== Mus musculus Lysine-rich coiled-coil protein 1 (Krcc1) [Q99JT5] ==

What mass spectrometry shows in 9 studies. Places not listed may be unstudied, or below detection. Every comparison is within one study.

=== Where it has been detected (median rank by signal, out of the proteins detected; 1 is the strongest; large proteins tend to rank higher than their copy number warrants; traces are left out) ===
- microglia [#4100 of 7000 (1 study)]

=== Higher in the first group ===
- CYLD-deficient vs wild-type, day 4 of reprogramming — mouse embryonic fibroblasts and early iPSC colonies during reprogramming with Yamanaka factors — quantified only in KO day 4 (n=3)
- LPS vs untreated, in ROSA control knockout cells — RAW264.7-Dox-Cas9 mouse macrophage cells with Cas9 induced by doxycycline — 2.6× (n=3)
- early pachytene vs zygotene spermatocytes — sorted male germ cells from mouse testis — 2.3× (n=3)

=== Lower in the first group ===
- TLR9 ligand added vs none, in wild-type B cells stimulated with anti-IgM and anti-CD40 — splenic CD23+ B cells from mice, purified and stimulated in vitro — 1.8× (n=4)
- TLR9 ligand added vs none, in Rock1 knockout B cells stimulated with anti-IgM and anti-CD40 — splenic CD23+ B cells from mice, purified and stimulated in vitro — 1.7× (n=4)
- CD3/CD28 activation for 24 h vs non-stimulated, empty vector — primary CD4+ T cells from mice transduced with an empty vector — 1.7× (n=4)
- day 3 vs day 0 of reprogramming, CYLD-deficient — mouse embryonic fibroblasts and early iPSC colonies during reprogramming with Yamanaka factors — 1.8× (n=3)
- 24 h 2D culture of primary hepatocytes vs whole liver — primary hepatocytes isolated from liver of adult male C57BL/6NTac mice and 2D-cultured vs liver of adult male C57BL/6NTac mice — quantified only in Liver (n=8)
- early diplotene vs late pachytene spermatocytes — sorted male germ cells from mouse testis — 1.6× (n=3)

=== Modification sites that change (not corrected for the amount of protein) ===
- S180 phosphorylation (Q99JT5): insulin stimulation vs no insulin, both untreated — 3T3-L1 adipocytes differentiated in culture from fibroblasts — 4.6× higher (n=4)
- S180 phosphorylation (Q99JT5): insulin (100 nM, 10 min) vs no insulin, in MPQ-treated cells — mouse 3T3-L1 adipocytes differentiated in culture — 4.1× higher (n=4)
- S180 phosphorylation (Q99JT5): insulin (100 nM, 10 min) vs no insulin, in antimycin A-treated cells — mouse 3T3-L1 adipocytes differentiated in culture — 2.6× higher (n=4)